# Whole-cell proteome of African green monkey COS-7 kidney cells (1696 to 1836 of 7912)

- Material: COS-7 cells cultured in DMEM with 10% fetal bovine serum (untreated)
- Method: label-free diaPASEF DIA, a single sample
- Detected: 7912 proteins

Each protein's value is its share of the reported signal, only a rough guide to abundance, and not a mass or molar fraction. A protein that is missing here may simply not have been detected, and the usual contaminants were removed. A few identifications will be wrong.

{"rank": 1696, "symbol": "MORF4L2", "name": "Mortality factor 4-like protein 2", "share (ppm)": 100}
{"rank": 1697, "symbol": "PEPD", "name": "Xaa-Pro dipeptidase", "share (ppm)": 100}
{"rank": 1698, "symbol": "ECE1", "name": "Endothelin-converting enzyme 1", "share (ppm)": 100}
{"rank": 1699, "symbol": "RRP1B", "name": "Ribosomal RNA processing 1B", "share (ppm)": 100}
{"rank": 1700, "symbol": "A0A0D9RZ81", "name": "Creatine kinase B-type", "share (ppm)": 100}
{"rank": 1701, "symbol": "LSM8", "name": "U6 snRNA-associated Sm-like protein LSm8", "share (ppm)": 100}
{"rank": 1702, "symbol": "SRP72", "name": "Signal recognition particle subunit SRP72", "share (ppm)": 100}
{"rank": 1703, "symbol": "RO60", "name": "RNA-binding protein RO60", "share (ppm)": 100}
{"rank": 1704, "symbol": "ITGAV", "name": "Integrin alpha-V", "share (ppm)": 100}
{"rank": 1705, "symbol": "A0A0D9SDI7", "name": "Uncharacterized protein", "share (ppm)": 100}
{"rank": 1706, "symbol": "TMEM214", "name": "Transmembrane protein 214", "share (ppm)": 100}
{"rank": 1707, "symbol": "NNT", "name": "NAD(P) transhydrogenase, mitochondrial", "share (ppm)": 100}
{"rank": 1708, "symbol": "SLC1A4", "name": "Amino acid transporter", "share (ppm)": 100}
{"rank": 1709, "symbol": "COPB2", "name": "Beta'-coat protein", "share (ppm)": 100}
{"rank": 1710, "symbol": "TMEM38B", "name": "Transmembrane protein 38B", "share (ppm)": 100}
{"rank": 1711, "symbol": "TPR", "name": "Nucleoprotein TPR", "share (ppm)": 100}
{"rank": 1712, "symbol": "A0A0D9SCP1", "name": "CCHC-type domain-containing protein", "share (ppm)": 100}
{"rank": 1713, "symbol": "GNAI1", "name": "Guanine nucleotide-binding protein G(i) subunit alpha-1", "share (ppm)": 100}
{"rank": 1714, "symbol": "ADRM1", "name": "Proteasomal ubiquitin receptor ADRM1", "share (ppm)": 100}
{"rank": 1715, "symbol": "PPP4C", "name": "Serine/threonine-protein phosphatase", "share (ppm)": 100}
{"rank": 1716, "symbol": "CUL4A", "name": "Cullin-4A", "share (ppm)": 100}
{"rank": 1717, "symbol": "FKBP8", "name": "peptidylprolyl isomerase", "share (ppm)": 100}
{"rank": 1718, "symbol": "AXL", "name": "Tyrosine-protein kinase receptor UFO", "share (ppm)": 100}
{"rank": 1719, "symbol": "CLPTM1", "name": "CLPTM1 regulator of GABA type A receptor forward trafficking", "share (ppm)": 100}
{"rank": 1720, "symbol": "MYH11", "name": "Myosin-11", "share (ppm)": 100}
{"rank": 1721, "symbol": "FAM98B", "name": "Family with sequence similarity 98 member B", "share (ppm)": 100}
{"rank": 1722, "symbol": "PNN", "name": "Pinin", "share (ppm)": 100}
{"rank": 1723, "symbol": "SMARCE1", "name": "SWI/SNF-related matrix-associated actin-dependent regulator of chromatin subfamily E member 1", "share (ppm)": 100}
{"rank": 1724, "symbol": "CTSL", "name": "Cathepsin L", "share (ppm)": 100}
{"rank": 1725, "symbol": "EPS15L1", "name": "Epidermal growth factor receptor substrate 15-like 1", "share (ppm)": 100}
{"rank": 1726, "symbol": "LARP4B", "name": "La ribonucleoprotein 4B", "share (ppm)": 100}
{"rank": 1727, "symbol": "BAD", "name": "BCL2 associated agonist of cell death", "share (ppm)": 100}
{"rank": 1728, "symbol": "NAA25", "name": "N-alpha-acetyltransferase 25, NatB auxiliary subunit", "share (ppm)": 100}
{"rank": 1729, "symbol": "SEC13", "name": "Protein SEC13 homolog", "share (ppm)": 100}
{"rank": 1730, "symbol": "FXR2", "name": "FMR1 autosomal homolog 2", "share (ppm)": 100}
{"rank": 1731, "symbol": "DHX29", "name": "ATP-dependent RNA helicase DHX29", "share (ppm)": 100}
{"rank": 1732, "symbol": "ECHDC1", "name": "Ethylmalonyl-CoA decarboxylase", "share (ppm)": 100}
{"rank": 1733, "symbol": "DDX24", "name": "ATP-dependent RNA helicase", "share (ppm)": 100}
{"rank": 1734, "symbol": "SPCS3", "name": "Signal peptidase complex subunit 3", "share (ppm)": 100}
{"rank": 1735, "symbol": "SLC25A4", "name": "ADP/ATP translocase", "share (ppm)": 100}
{"rank": 1736, "symbol": "RALA", "name": "small monomeric GTPase", "share (ppm)": 100}
{"rank": 1737, "symbol": "ZCCHC8", "name": "Zinc finger CCHC domain-containing protein 8", "share (ppm)": 100}
{"rank": 1738, "symbol": "DHX30", "name": "ATP-dependent RNA helicase DHX30", "share (ppm)": 100}
{"rank": 1739, "symbol": "A0A0D9RAG5", "name": "NADP-dependent oxidoreductase domain-containing protein", "share (ppm)": 100}
{"rank": 1740, "symbol": "CISD2", "name": "CDGSH iron-sulfur domain-containing protein 2", "share (ppm)": 100}
{"rank": 1741, "symbol": "RRP15", "name": "RRP15-like protein", "share (ppm)": 100}
{"rank": 1742, "symbol": "TPP2", "name": "Tripeptidyl-peptidase 2", "share (ppm)": 100}
{"rank": 1743, "symbol": "NAA15", "name": "N-alpha-acetyltransferase 15, NatA auxiliary subunit", "share (ppm)": 100}
{"rank": 1744, "symbol": "CSPG4", "name": "Chondroitin sulfate proteoglycan 4", "share (ppm)": 100}
{"rank": 1745, "symbol": "MAPK14", "name": "Mitogen-activated protein kinase 14", "share (ppm)": 100}
{"rank": 1746, "symbol": "MACF1", "name": "Actin cross-linking family 7", "share (ppm)": 100}
{"rank": 1747, "symbol": "TBC1D15", "name": "TBC1 domain family member 15", "share (ppm)": 100}
{"rank": 1748, "symbol": "NIPSNAP1", "name": "Nipsnap homolog 1", "share (ppm)": 99}
{"rank": 1749, "symbol": "DFFA", "name": "DNA fragmentation factor subunit alpha", "share (ppm)": 99}
{"rank": 1750, "symbol": "A0A0D9S7A0", "name": "Pre-mRNA-splicing factor 38A", "share (ppm)": 99}
{"rank": 1751, "symbol": "IKBIP", "name": "IKBKB interacting protein", "share (ppm)": 99}
{"rank": 1752, "symbol": "MOB4", "name": "MOB-like protein phocein", "share (ppm)": 99}
{"rank": 1753, "symbol": "PPIC", "name": "Peptidyl-prolyl cis-trans isomerase", "share (ppm)": 99}
{"rank": 1754, "symbol": "DHRS7", "name": "Dehydrogenase/reductase 7", "share (ppm)": 99}
{"rank": 1755, "symbol": "NUDCD2", "name": "NudC domain-containing protein 2", "share (ppm)": 99}
{"rank": 1756, "symbol": "CHMP1A", "name": "Charged multivesicular body protein 1A", "share (ppm)": 99}
{"rank": 1757, "symbol": "UCHL3", "name": "Ubiquitin carboxyl-terminal hydrolase", "share (ppm)": 99}
{"rank": 1758, "symbol": "GTF3C1", "name": "General transcription factor IIIC subunit 1", "share (ppm)": 99}
{"rank": 1759, "symbol": "PRPF6", "name": "Pre-mRNA-processing factor 6", "share (ppm)": 99}
{"rank": 1760, "symbol": "WDR18", "name": "WD repeat-containing protein 18", "share (ppm)": 99}
{"rank": 1761, "symbol": "MRE11", "name": "Double-strand break repair protein", "share (ppm)": 99}
{"rank": 1762, "symbol": "MRPL17", "name": "Large ribosomal subunit protein bL17m", "share (ppm)": 99}
{"rank": 1763, "symbol": "CXADR", "name": "CXADR Ig-like cell adhesion molecule", "share (ppm)": 99}
{"rank": 1764, "symbol": "ECI1", "name": "Enoyl-CoA delta isomerase 1, mitochondrial", "share (ppm)": 99}
{"rank": 1765, "symbol": "ENY2", "name": "Transcription and mRNA export factor ENY2", "share (ppm)": 98}
{"rank": 1766, "symbol": "SAFB2", "name": "Scaffold attachment factor B2", "share (ppm)": 98}
{"rank": 1767, "symbol": "AP3B1", "name": "AP-3 complex subunit beta", "share (ppm)": 98}
{"rank": 1768, "symbol": "CPNE2", "name": "Copine-2", "share (ppm)": 98}
{"rank": 1769, "symbol": "WASHC4", "name": "WASH complex subunit 4", "share (ppm)": 98}
{"rank": 1770, "symbol": "ALDH7A1", "name": "aldehyde dehydrogenase (NAD(+))", "share (ppm)": 98}
{"rank": 1771, "symbol": "CCDC124", "name": "Coiled-coil domain containing 124", "share (ppm)": 98}
{"rank": 1772, "symbol": "NUP35", "name": "Nucleoporin NUP53", "share (ppm)": 98}
{"rank": 1773, "symbol": "TPX2", "name": "TPX2 microtubule nucleation factor", "share (ppm)": 98}
{"rank": 1774, "symbol": "SH3GLB2", "name": "Endophilin-B2", "share (ppm)": 98}
{"rank": 1775, "symbol": "IMP4", "name": "IMP U3 small nucleolar ribonucleoprotein 4", "share (ppm)": 98}
{"rank": 1776, "symbol": "IARS2", "name": "Isoleucine--tRNA ligase, mitochondrial", "share (ppm)": 98}
{"rank": 1777, "symbol": "MTPN", "name": "Myotrophin", "share (ppm)": 98}
{"rank": 1778, "symbol": "RRAS2", "name": "RAS related 2", "share (ppm)": 98}
{"rank": 1779, "symbol": "MRPL16", "name": "Large ribosomal subunit protein uL16m", "share (ppm)": 98}
{"rank": 1780, "symbol": "A0A0D9RTP6", "name": "Splicing regulatory glutamine/lysine-rich protein 1", "share (ppm)": 98}
{"rank": 1781, "symbol": "CHMP2A", "name": "Charged multivesicular body protein 2A", "share (ppm)": 98}
{"rank": 1782, "symbol": "KIF2A", "name": "Kinesin-like protein", "share (ppm)": 97}
{"rank": 1783, "symbol": "A0A0D9RFF1", "name": "Actin, cytoplasmic 1", "share (ppm)": 97}
{"rank": 1784, "symbol": "MTOR", "name": "Serine/threonine-protein kinase mTOR", "share (ppm)": 97}
{"rank": 1785, "symbol": "MAP1S", "name": "Microtubule associated protein 1S", "share (ppm)": 97}
{"rank": 1786, "symbol": "PRXL2A", "name": "Peroxiredoxin-like 2A", "share (ppm)": 97}
{"rank": 1787, "symbol": "GSS", "name": "Glutathione synthetase", "share (ppm)": 97}
{"rank": 1788, "symbol": "PQBP1", "name": "Polyglutamine-binding protein 1", "share (ppm)": 97}
{"rank": 1789, "symbol": "NIPSNAP2", "name": "Nipsnap homolog 2", "share (ppm)": 97}
{"rank": 1790, "symbol": "TMTC3", "name": "Protein O-mannosyl-transferase TMTC3", "share (ppm)": 97}
{"rank": 1791, "symbol": "IDH3B", "name": "Isocitrate dehydrogenase", "share (ppm)": 97}
{"rank": 1792, "symbol": "TAPBP", "name": "Tapasin", "share (ppm)": 97}
{"rank": 1793, "symbol": "A0A0D9SCB8", "name": "Large ribosomal subunit protein uL24m", "share (ppm)": 97}
{"rank": 1794, "symbol": "SPAG9", "name": "C-Jun-amino-terminal kinase-interacting protein 4", "share (ppm)": 97}
{"rank": 1795, "symbol": "BAIAP2", "name": "BAR/IMD domain-containing adapter protein 2", "share (ppm)": 96}
{"rank": 1796, "symbol": "SNRPC", "name": "U1 small nuclear ribonucleoprotein C", "share (ppm)": 96}
{"rank": 1797, "symbol": "ARPC1A", "name": "Actin-related protein 2/3 complex subunit", "share (ppm)": 96}
{"rank": 1798, "symbol": "HEXIM1", "name": "HEXIM P-TEFb complex subunit 1", "share (ppm)": 96}
{"rank": 1799, "symbol": "UBE3A", "name": "Ubiquitin-protein ligase E3A", "share (ppm)": 96}
{"rank": 1800, "symbol": "TRIM4", "name": "RING-type E3 ubiquitin transferase", "share (ppm)": 96}
{"rank": 1801, "symbol": "ALDH6A1", "name": "Methylmalonate-semialdehyde/malonate-semialdehyde dehydrogenase [acylating], mitochondrial", "share (ppm)": 96}
{"rank": 1802, "symbol": "SEC61A1", "name": "SEC61 translocon subunit alpha 1", "share (ppm)": 96}
{"rank": 1803, "symbol": "POLD1", "name": "DNA polymerase", "share (ppm)": 96}
{"rank": 1804, "symbol": "HBS1L", "name": "HBS1-like protein", "share (ppm)": 96}
{"rank": 1805, "symbol": "SLC27A1", "name": "long-chain-fatty-acid--CoA ligase", "share (ppm)": 96}
{"rank": 1806, "symbol": "EMC7", "name": "Endoplasmic reticulum membrane protein complex subunit 7", "share (ppm)": 96}
{"rank": 1807, "symbol": "PLK1", "name": "Serine/threonine-protein kinase PLK", "share (ppm)": 96}
{"rank": 1808, "symbol": "ME2", "name": "Malic enzyme", "share (ppm)": 96}
{"rank": 1809, "symbol": "DIS3", "name": "Exosome complex exonuclease RRP44", "share (ppm)": 96}
{"rank": 1810, "symbol": "PKN2", "name": "Serine/threonine-protein kinase N2", "share (ppm)": 96}
{"rank": 1811, "symbol": "ACY1", "name": "Aminoacylase-1", "share (ppm)": 96}
{"rank": 1812, "symbol": "CSTF2T", "name": "Cleavage stimulation factor subunit 2 tau variant", "share (ppm)": 96}
{"rank": 1813, "symbol": "SPCS2", "name": "Signal peptidase complex subunit 2", "share (ppm)": 96}
{"rank": 1814, "symbol": "RAB11FIP1", "name": "RAB11 family interacting protein 1", "share (ppm)": 96}
{"rank": 1815, "symbol": "PREB", "name": "Prolactin regulatory element-binding protein", "share (ppm)": 95}
{"rank": 1816, "symbol": "TMX3", "name": "Protein disulfide-isomerase TMX3", "share (ppm)": 95}
{"rank": 1817, "symbol": "QTRT1", "name": "Queuine tRNA-ribosyltransferase catalytic subunit 1", "share (ppm)": 95}
{"rank": 1818, "symbol": "SNRPB2", "name": "Small nuclear ribonucleoprotein polypeptide B2", "share (ppm)": 95}
{"rank": 1819, "symbol": "DDA1", "name": "DET1- and DDB1-associated protein 1", "share (ppm)": 95}
{"rank": 1820, "symbol": "LAMB1", "name": "Laminin subunit beta-1", "share (ppm)": 95}
{"rank": 1821, "symbol": "TP53", "name": "Cellular tumor antigen p53", "share (ppm)": 95}
{"rank": 1822, "symbol": "SYNPO", "name": "Synaptopodin", "share (ppm)": 95}
{"rank": 1823, "symbol": "FAHD1", "name": "Oxaloacetate tautomerase FAHD1, mitochondrial", "share (ppm)": 95}
{"rank": 1824, "symbol": "WDR5", "name": "WD repeat domain 5", "share (ppm)": 95}
{"rank": 1825, "symbol": "AKT1S1", "name": "AKT1 substrate 1", "share (ppm)": 95}
{"rank": 1826, "symbol": "BUD31", "name": "Protein BUD31 homolog", "share (ppm)": 95}
{"rank": 1827, "symbol": "PCK2", "name": "Phosphoenolpyruvate carboxykinase", "share (ppm)": 95}
{"rank": 1828, "symbol": "A0A0D9S8E0", "name": "NADP-dependent oxidoreductase domain-containing protein", "share (ppm)": 95}
{"rank": 1829, "symbol": "TTC1", "name": "Tetratricopeptide repeat protein 1", "share (ppm)": 95}
{"rank": 1830, "symbol": "UNC45A", "name": "Smooth muscle cell-associated protein 1", "share (ppm)": 95}
{"rank": 1831, "symbol": "AARS2", "name": "Alanine--tRNA ligase", "share (ppm)": 94}
{"rank": 1832, "symbol": "RER1", "name": "Protein RER1", "share (ppm)": 94}
{"rank": 1833, "symbol": "HNF1B", "name": "Hepatocyte nuclear factor 1-beta", "share (ppm)": 94}
{"rank": 1834, "symbol": "NES", "name": "Nestin", "share (ppm)": 94}
{"rank": 1835, "symbol": "ARFIP1", "name": "ADP ribosylation factor interacting protein 1", "share (ppm)": 94}
{"rank": 1836, "symbol": "ERCC2", "name": "General transcription and DNA repair factor IIH helicase subunit XPD", "share (ppm)": 94}